IDE, Insulin degrading enzyme in Chlorocebus sabaeus

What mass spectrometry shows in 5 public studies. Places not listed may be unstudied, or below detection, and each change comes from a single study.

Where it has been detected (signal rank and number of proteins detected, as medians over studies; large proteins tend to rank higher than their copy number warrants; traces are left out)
COS-7 cells; rank 940 of 7900 (1 study)
Vero E6 cells (Chlorocebus sabaeus with Severe acute respiratory syndrome coronavirus 2); rank 970 of 4300 (4 studies, 680 to 1400)
Vero E6 cells; rank 1100 of 5100 (2 studies, 1000 to 1300)